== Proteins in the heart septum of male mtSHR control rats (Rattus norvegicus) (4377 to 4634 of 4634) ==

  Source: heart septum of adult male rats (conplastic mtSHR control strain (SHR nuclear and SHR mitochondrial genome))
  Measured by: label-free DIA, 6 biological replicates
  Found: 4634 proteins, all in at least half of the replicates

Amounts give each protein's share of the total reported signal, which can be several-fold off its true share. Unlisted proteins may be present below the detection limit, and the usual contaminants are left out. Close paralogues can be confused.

Gene	Protein	Share (ppm)	Found in
Slc12a2	Solute carrier family 12 member 2	1.4	4/6
Ace	Angiotensin-converting enzyme	1.4	5/6
Grk2	Beta-adrenergic receptor kinase 1	1.4	5/6
Akap17a	A-kinase anchoring protein 17A	1.4	6/6
Itpr2	Inositol 1,4,5-trisphosphate-gated calcium channel ITPR2	1.4	5/6
Lmod1	Leiomodin-1	1.4	5/6
Nefh	Neurofilament heavy polypeptide	1.4	3/6
Patl1	Protein PAT1 homolog 1	1.4	5/6
Nup43	LOC683983 protein	1.4	6/6
Nudcd1	NudC domain-containing protein 1	1.4	6/6
Wdr47	WD repeat domain 47	1.4	5/6
Cybb	Cytochrome b-245 heavy chain	1.4	6/6
Ntn1	Netrin-1	1.4	6/6
Rmnd5a	RING-type E3 ubiquitin transferase	1.3	5/6
Shroom3	Shroom family member 3	1.3	5/6
Art1	NAD(P)(+)--arginine ADP-ribosyltransferase	1.3	5/6
Daglb	Diacylglycerol lipase-beta	1.3	5/6
Unc45a	Protein unc-45 homolog A	1.3	6/6
Dhx29	ATP-dependent RNA helicase DHX29	1.3	5/6
Selenom	Selenoprotein M	1.3	5/6
Plxna4	Plexin A4	1.3	6/6
Smarcd3	SWI/SNF related, matrix associated, actin dependent regulator of chromatin, subfamily d, member 3	1.3	5/6
Slc27a4	long-chain-fatty-acid--CoA ligase	1.3	5/6
Ceacam1	Cell adhesion molecule CEACAM1	1.3	6/6
Slc1a4	Amino acid transporter	1.3	4/6
Gprin3	GPRIN family member 3	1.3	4/6
Cdc42bpa	Serine/threonine-protein kinase MRCK alpha	1.3	4/6
Nefm	Neurofilament medium polypeptide	1.3	6/6
Exosc4	Exosome component 4	1.3	4/6
Trak2	Trafficking kinesin-binding protein 2	1.3	6/6
Herc1	HECT and RLD domain containing E3 ubiquitin protein ligase family member 1	1.3	3/6
Plxna1	Plexin A1	1.3	6/6
Synj1	Synaptojanin-1	1.3	5/6
Ythdc1	YTH domain-containing protein 1	1.3	5/6
Lhpp	Phospholysine phosphohistidine inorganic pyrophosphate phosphatase	1.3	5/6
Samd9l1	Sterile alpha motif domain-containing protein 9-like	1.3	6/6
Rictor	RPTOR independent companion of MTOR, complex 2	1.3	5/6
Ccdc28a	Coiled-coil domain containing 28A	1.3	6/6
Adam17	Disintegrin and metalloproteinase domain-containing protein 17	1.3	5/6
Gtf2f1	General transcription factor IIF subunit 1	1.3	6/6
Tnrc6b	Trinucleotide repeat containing adaptor 6B	1.3	6/6
Pex7	Peroxin-7	1.3	6/6
Clcc1	Chloride channel CLIC-like protein 1	1.3	5/6
Sptlc2	Serine palmitoyltransferase 2	1.3	5/6
Med23	Mediator of RNA polymerase II transcription subunit 23	1.3	4/6
Agpat4	1-acyl-sn-glycerol-3-phosphate acyltransferase delta	1.2	6/6
Pik3cb	Phosphatidylinositol 4,5-bisphosphate 3-kinase catalytic subunit beta isoform	1.2	6/6
Acot8	Acyl-coenzyme A thioesterase 8	1.2	4/6
LOC687056	MICOS complex subunit	1.2	6/6
Las1l	LAS1-like (S. cerevisiae)	1.2	3/6
Stk10	Serine/threonine-protein kinase 10	1.2	4/6
Sipa1	Signal-induced proliferation-associated 1	1.2	6/6
Tnik	non-specific serine/threonine protein kinase	1.2	6/6
Heatr5a	HEAT repeat containing 5A	1.2	5/6
P4ha2	procollagen-proline 4-dioxygenase	1.2	3/6
Rchy1	Ring finger and CHY zinc finger domain containing 1	1.2	6/6
Rnf207	RING finger protein 207	1.2	5/6
Rpap3	RNA polymerase II-associated protein 3	1.2	5/6
Cpxm2	Carboxypeptidase X (M14 family), member 2	1.2	3/6
Ascc3	Activating signal cointegrator 1 complex subunit 3	1.2	6/6
Ccdc91	Coiled-coil domain-containing protein 91	1.2	5/6
Ralgapa2	Ral GTPase-activating protein subunit alpha-2	1.2	6/6
Clec10a	C-type lectin domain family 10 member A	1.2	3/6
Igfbp3	Insulin-like growth factor-binding protein 3	1.2	6/6
Plod1	Procollagen-lysine,2-oxoglutarate 5-dioxygenase 1	1.2	6/6
Pex6	Peroxisomal ATPase PEX6	1.2	3/6
Fas	Tumor necrosis factor receptor superfamily member 6	1.2	3/6
Aida	Axin interactor, dorsalization associated	1.2	3/6
Ylpm1	YLP motif-containing protein 1	1.2	5/6
Phgdh	D-3-phosphoglycerate dehydrogenase	1.2	5/6
Psmd10	26S proteasome non-ATPase regulatory subunit 10	1.2	4/6
Rpl22l1	Ribosomal protein L22 like 1	1.2	4/6
Mgrn1	E3 ubiquitin-protein ligase MGRN1	1.2	6/6
Prss23	Serine protease 23	1.2	6/6
Rangrf	RAN guanine nucleotide release factor	1.2	6/6
Vps8	VPS8 subunit of CORVET complex	1.2	4/6
Dtd2	D-aminoacyl-tRNA deacylase	1.2	5/6
Myo1f	Myosin IF	1.2	5/6
Plekha1	Pleckstrin homology domain containing A1	1.1	4/6
Hs6st1	Heparan-sulfate 6-O-sulfotransferase	1.1	4/6
Atp2b2	Plasma membrane calcium-transporting ATPase 2	1.1	5/6
Pdgfrb	Platelet-derived growth factor receptor beta	1.1	4/6
Itpr3	Inositol 1,4,5-trisphosphate-gated calcium channel ITPR3	1.1	5/6
Ptprg	protein-tyrosine-phosphatase	1.1	5/6
Dtnbp1	Dysbindin	1.1	6/6
Mapkapk3	MAP kinase-activated protein kinase 3	1.1	4/6
Plxnd1	Plexin D1	1.1	6/6
Spast	Spastin	1.1	3/6
Cep68	Centrosomal protein 68	1.1	4/6
Prex2	Phosphatidylinositol-3,4,5-trisphosphate-dependent Rac exchange factor 2	1.1	6/6
Trio	Triple functional domain protein	1.1	6/6
Xrn2	5'-3' exoribonuclease	1.1	3/6
Smndc1	Survival of motor neuron-related-splicing factor 30	1.1	4/6
Ugdh	UDP-glucose 6-dehydrogenase	1.1	5/6
Ppp4r3a	SMEK homolog 1	1.1	6/6
Trim47	Tripartite motif-containing 47	1.1	6/6
Kank1	KN motif and ankyrin repeat domains 1	1.1	6/6
Cplx2	Complexin-2	1.1	4/6
Phaf1	Phagosome assembly factor 1	1.1	3/6
Nxn	Nucleoredoxin	1.1	3/6
Cdkn2aip	CDKN2A-interacting protein	1.1	6/6
Cfhr4	Similar to complement factor H-related protein	1.1	4/6
Mon1a	Vacuolar fusion protein MON1 homolog	1.1	5/6
Dnttip2	Deoxynucleotidyltransferase, terminal, interacting protein 2	1.1	5/6
Tfb1m	Dimethyladenosine transferase 1, mitochondrial	1.1	5/6
Wdr45	WD repeat domain phosphoinositide-interacting protein 4	1	6/6
Scyl1	N-terminal kinase-like protein	1	5/6
Sel1l	Protein sel-1 homolog 1	1	6/6
Ppp1r37	Protein phosphatase 1 regulatory subunit 37	1	6/6
Fcrl1	Fc receptor-like 1	1	4/6
Bmpr2	receptor protein serine/threonine kinase	1	6/6
Crmp1	Dihydropyrimidinase-related protein 1	1	4/6
Btd	Biotinidase	1	3/6
Bak1	BCL2-antagonist/killer 1	1	5/6
Golga1	Golgin A1	1	6/6
Fkbp7	peptidylprolyl isomerase	1	5/6
Pigs	GPI-anchor transamidase component PIGS	1	6/6
Yipf5	Protein YIPF5	1	6/6
Pomgnt2	Protein O-linked-mannose beta-1,4-N-acetylglucosaminyltransferase 2	1	4/6
Cwf19l1	CWF19-like protein 1	1	6/6
Nop2	NOP2 nucleolar protein	1	4/6
Inf2	Inverted formin 2	1	5/6
Lrch3	Leucine rich repeats and calponin homology domain containing 3	1	3/6
Kdm1a	Lysine-specific histone demethylase	0.99	5/6
Mib1	RING-type E3 ubiquitin transferase	0.99	6/6
Sbspon	Somatomedin B and thrombospondin, type 1 domain containing	0.99	3/6
Tmem179b	Transmembrane protein 179B	0.99	4/6
Pitpnm2	Phosphatidylinositol transfer protein, membrane-associated 2	0.99	6/6
Ltbp3	Latent transforming growth factor beta binding protein 3	0.98	3/6
Sp1	Transcription factor Sp1	0.98	6/6
Raver1	Ribonucleoprotein PTB-binding 1	0.98	5/6
Dapk2	Death-associated protein kinase 2	0.97	6/6
Tspan2	Tetraspanin-2	0.97	5/6
Spg21	Maspardin	0.97	4/6
Pex13	Peroxisomal membrane protein PEX13	0.96	3/6
Znfx1	Zinc finger, NFX1-type containing 1	0.96	4/6
Plekho2	Pleckstrin homology domain containing O2	0.96	3/6
Arhgap5	Rho GTPase activating protein 5	0.95	6/6
Efr3b	EFR3 homolog B	0.95	4/6
Srpk2	non-specific serine/threonine protein kinase	0.94	4/6
Supt6h	Transcription elongation factor spt6	0.94	5/6
Fhip2a	FHF complex subunit HOOK interacting protein 2A	0.94	3/6
Stradb	STE20 related adaptor beta	0.94	4/6
Mmp2	72 kDa type IV collagenase	0.94	6/6
Ampd2	AMP deaminase 2	0.93	3/6
A2m	Alpha-2-macroglobulin	0.93	4/6
Gcc2	GRIP and coiled-coil domain-containing protein 2	0.93	6/6
Antxr2	Anthrax toxin receptor	0.92	5/6
Pcif1	Phosphorylated CTD interacting factor 1	0.91	4/6
Phospho2	Pyridoxal phosphate phosphatase PHOSPHO2	0.91	6/6
Ptpn9	Tyrosine-protein phosphatase non-receptor type 9	0.9	4/6
Zfr	Zinc finger RNA-binding protein	0.9	6/6
Armcx3	Armadillo repeat-containing X-linked protein 3	0.89	4/6
Farp1	FERM, ARHGEF and pleckstrin domain-containing protein 1	0.88	3/6
Amz2	Archaemetzincin-2	0.87	6/6
Ergic3	Endoplasmic reticulum-Golgi intermediate compartment protein	0.87	6/6
Usp40	ubiquitinyl hydrolase 1	0.86	5/6
Abca9	ATP binding cassette subfamily A member 9	0.86	3/6
Mpo	Myeloperoxidase	0.86	4/6
Kif13b	Kinesin family member 13B	0.85	5/6
Tmtc3	dolichyl-phosphate-mannose--protein mannosyltransferase	0.85	6/6
RGD1564148	Similar to microfibrillar-associated protein 1	0.85	6/6
Anapc4	Anaphase-promoting complex subunit 4	0.84	5/6
Luc7l3	LUC7-like 3 pre-mRNA splicing factor	0.83	3/6
Safb2	Scaffold attachment factor B2	0.82	4/6
Ltn1	E3 ubiquitin-protein ligase listerin	0.82	6/6
Reep6	Receptor expression-enhancing protein 6	0.82	3/6
Wdr7	WD repeat-containing protein 7	0.82	6/6
Cemip2	Cell migration inducing hyaluronidase 2	0.81	5/6
Kidins220	Kinase D-interacting substrate of 220 kDa	0.8	4/6
Pigo	GPI ethanolamine phosphate transferase 3	0.8	5/6
Nhp2	Ribonucloprotein	0.8	6/6
Sirt4	NAD-dependent protein lipoamidase sirtuin-4, mitochondrial	0.8	4/6
Nup58	Nucleoporin p58/p45	0.8	3/6
Ydjc	Carbohydrate deacetylase	0.79	3/6
Cep170	Centrosomal protein 170	0.79	6/6
Pde4b	3',5'-cyclic-AMP phosphodiesterase 4B	0.79	4/6
Phactr2	Phosphatase and actin regulator 2	0.79	5/6
Mthfd1l	formate--tetrahydrofolate ligase	0.79	6/6
Ddx28	ATP-dependent RNA helicase	0.76	6/6
Armh3	Armadillo-like helical domain containing 3	0.76	4/6
Nop16	Nucleolar protein 16	0.76	3/6
Upf2	UPF2, regulator of nonsense mediated mRNA decay	0.76	4/6
Ppfibp2	PPFIA binding protein 2	0.75	3/6
Tmf1	TATA element modulatory factor 1	0.74	4/6
Bin1	Myc box-dependent-interacting protein 1	0.74	6/6
Irgq	Immunity-related GTPase Q	0.74	4/6
Tdrd3	Tudor domain-containing protein 3	0.74	6/6
Tsc1	Hamartin	0.74	6/6
Fhod1	Formin homology 2 domain containing 1	0.73	4/6
Smarca4	SWI/SNF-related matrix-associated actin-dependent regulator of chromatin subfamily A member 4	0.73	4/6
Cggbp1	CGG triplet repeat binding protein 1	0.73	3/6
Prkd2	Serine/threonine-protein kinase D2	0.72	4/6
Timp2	Metalloproteinase inhibitor 2	0.72	3/6
P3h1	Prolyl 3-hydroxylase 1	0.72	3/6
Ralbp1	RalA-binding protein 1	0.72	5/6
Abcg3l2	ATP-binding cassette, subfamily G (WHITE), member 3-like 2	0.71	5/6
Synj2	Synaptojanin-2	0.71	4/6
Zyg11b	Zyg-11 family member B, cell cycle regulator	0.71	6/6
Cpeb2	Cytoplasmic polyadenylation element binding protein 2	0.71	3/6
Abcc12	ATP-binding cassette sub-family C member 12	0.7	3/6
Ctnnal1	Catenin alpha-like 1	0.69	4/6
Cbl	E3 ubiquitin-protein ligase CBL	0.67	3/6
Mad1l1	Mitotic arrest deficient 1 like 1	0.67	3/6
Washc1	WASH complex subunit 1	0.66	4/6
Fen1	Flap endonuclease 1	0.66	3/6
Trim63	E3 ubiquitin-protein ligase TRIM63	0.65	4/6
Sh2b1	SH2B adapter protein 1	0.65	4/6
Pdk3	Protein-serine/threonine kinase	0.62	3/6
Itga9	Integrin subunit alpha 9	0.6	4/6
Nosip	Nitric oxide synthase-interacting protein	0.6	5/6
Sos1	SOS Ras/Rac guanine nucleotide exchange factor 1	0.59	6/6
Prpf38b	Pre-mRNA-splicing factor 38B	0.57	3/6
Gtf3c5	General transcription factor IIIC subunit 5	0.57	3/6
Aldh1a3	Retinaldehyde dehydrogenase 3	0.56	3/6
Fbxo21	F-box protein 21	0.56	5/6
Eloa	Elongin-A	0.53	3/6
Wdr81	WD repeat-containing protein 81	0.51	5/6
Abcg3l3	ATP-binding cassette, subfamily G (WHITE), member 3-like 3	0.51	5/6
Katnal1	Katanin p60 ATPase-containing subunit A-like 1	0.5	3/6
Q6AXM9	RNA ligase 1	0.5	3/6
Xpot	Exportin-T	0.5	3/6
Xab2	Pre-mRNA-splicing factor SYF1	0.5	4/6
Angptl2	Angiopoietin-like 2	0.5	4/6
Rsad1	Radical S-adenosyl methionine domain-containing protein	0.49	4/6
Nes	Nestin	0.46	3/6
Mau2	MAU2 chromatid cohesion factor homolog	0.44	3/6
Clip2	CAP-Gly domain-containing linker protein 2	0.44	3/6
Efemp2	EGF containing fibulin extracellular matrix protein 2	0.44	3/6
Ganc	Glucosidase, alpha	0.42	3/6
Nhsl1	NHS-like 1	0.42	3/6
Arhgef11	Rho guanine nucleotide exchange factor 11	0.41	4/6
U2surp	U2 snRNP-associated SURP domain containing	0.4	3/6
P02262	Histone H2A type 1	0.39	5/6
Bcl2	Apoptosis regulator Bcl-2	0.38	3/6
Snrk	SNF-related serine/threonine-protein kinase	0.36	6/6
Ddhd2	DDHD domain containing 2	0.35	3/6
Rnf20	E3 ubiquitin protein ligase	0.34	4/6
Anapc5	Anaphase-promoting complex subunit 5	0.33	3/6
Idua	Alpha-L-iduronidase	0.31	3/6
Tmem63b	Transmembrane protein 63B	0.31	3/6
Itpr1	Inositol 1,4,5-trisphosphate-gated calcium channel ITPR1	0.31	3/6
Snap47	Synaptosomal-associated protein 47	0.3	3/6
Wdr59	WD repeat domain 59	0.28	3/6
Prmt3	Protein arginine N-methyltransferase 3	0.28	3/6
Phldb2	Pleckstrin homology-like domain, family B, member 2	0.28	3/6
Armc6	Armadillo repeat containing 6	0.27	5/6
Dpf2	Double PHD fingers 2	0.26	4/6
Golph3	Golgi phosphoprotein 3	0.21	3/6
Dnajc17	DnaJ homolog subfamily C member 17	0.21	3/6
Tcf25	Ribosome quality control complex subunit TCF25	0.2	3/6
Zfp37	Zinc finger protein 37	0.2	4/6
Aqr	RNA helicase aquarius	0.2	4/6
Gkap1	G kinase-anchoring protein 1	0.18	3/6
Ccdc9	Coiled-coil domain containing 9	0.18	3/6
Pde7b	Phosphodiesterase	0.16	3/6
Paf1	RNA polymerase II-associated factor 1 homolog	0.076	3/6
C6h14orf180	Uncharacterized protein	0.038	4/6